== Putative tricarboxylate transport protein, mitochondrial (K11H3.3) in Caenorhabditis elegans [P34519] ==

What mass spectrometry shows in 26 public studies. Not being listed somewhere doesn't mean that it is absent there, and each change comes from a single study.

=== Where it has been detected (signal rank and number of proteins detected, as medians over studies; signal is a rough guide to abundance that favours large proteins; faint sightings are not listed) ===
* young adult | rank 590 of 5200 (2 studies, 440 to 740)
* intestine | rank 430 of 2100 (1 study)
* whole animal | rank 690 of 5000 (3 studies, 580 to 1300)
* L4 larva | rank 730 of 3800 (2 studies, 600 to 850)
* whole body | rank 950 of 5200 (6 studies, 640 to 1300)
* whole organism | rank 870 of 4100 (6 studies, 470 to 1500)
* gravid adult | rank 1200 of 3400 (1 study)
* adult worm | rank 960 of 2100 (1 study)
* dauer larva | rank 1200 of 3100 (1 study)
* whole worm | rank 810 of 1400 (1 study)
* larva | rank 1300 of 3300 (1 study)

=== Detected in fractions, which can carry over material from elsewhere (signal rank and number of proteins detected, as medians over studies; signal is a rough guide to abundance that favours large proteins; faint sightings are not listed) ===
* L4 larva, mitochondria | rank 390 of 5900 (1 study)
* whole animal, insoluble fraction | rank 330 of 3900 (1 study)
* whole animal, polysomes | rank 440 of 2900 (1 study)
* whole-animal lysate, insoluble fraction | rank 530 of 2700 (1 study)
* whole-animal lysate, soluble fraction | rank 1200 of 4000 (1 study)

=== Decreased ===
* adult day 10 vs adult day 5 [single whole adult Caenorhabditis elegans worms]: 1.6-fold (n=10)
* UV-B (60 mJ/cm2, 6 h) vs mock treatment [whole L1 larvae of Caenorhabditis elegans (wild type N2)]: 2-fold (n=5)
* UV-B (60 mJ/cm2, 6 h) vs mock treatment [whole L1 larvae of Caenorhabditis elegans lin-52(n771) mutants]: 1.9-fold (n=5)
* day 6 vs day 0, wild type [insoluble protein aggregates from Caenorhabditis elegans]: 1.6-fold (n=3)
* added Sip1 vs no added chaperone [soluble fraction of lysate from non-synchronized hsp-17 deletion Caenorhabditis elegans heated at 37 °C]: 1.7-fold (n=4)
* day 5 vs day 1 of adulthood, wild type [whole adult C. elegans worms]: 1.5-fold (n=4)
* day 15 vs day 1 of adulthood, wild type [whole adult C. elegans worms]: 1.7-fold (n=4)
* 200 µg/mL silica nanoparticles vs water mock control [whole 4-day-old adult Caenorhabditis elegans EG1285 unc-47p::GFP GABAergic reporter worms]: 1.5-fold (n=6)

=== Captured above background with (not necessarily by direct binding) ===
* anti-Lys48-linked polyubiquitin IP vs anti-FLAG control IP [immunoprecipitates from wild-type Caenorhabditis elegans at day 5 of adulthood]: quantified only in K48 polyUb IP (n=3)

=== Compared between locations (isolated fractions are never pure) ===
* gonad vs intestine, single-worm tissue [Caenorhabditis elegans]: 35-fold lower (n=6)
* gonad vs intestine, tissue pooled from five worms [Caenorhabditis elegans]: 50-fold lower (n=4)